# YBX3 (Y-box binding protein 3) in Canis lupus

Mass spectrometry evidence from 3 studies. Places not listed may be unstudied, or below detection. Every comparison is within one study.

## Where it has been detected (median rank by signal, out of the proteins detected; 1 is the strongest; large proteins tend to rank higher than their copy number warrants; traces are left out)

  SI-6 cells (Canis lupus familiaris with Influenza A virus) [#480 of 1300 (1 study)]
  endothelial colony-forming cells [#1300 of 7200 (1 study)]
  MDCK cells (Canis lupus familiaris with Influenza A virus) [#590 of 1300 (1 study)]

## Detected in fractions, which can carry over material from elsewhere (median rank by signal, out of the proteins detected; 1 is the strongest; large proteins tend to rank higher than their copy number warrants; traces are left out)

  duodenum, mucus [#520 of 3300 (1 study)]
  jejunum, mucus [#530 of 3500 (1 study)]
  ileum, mucus [#550 of 3100 (1 study)]
  proximal colon, mucus [#660 of 3200 (1 study)]
  distal colon, mucus [#700 of 3600 (1 study)]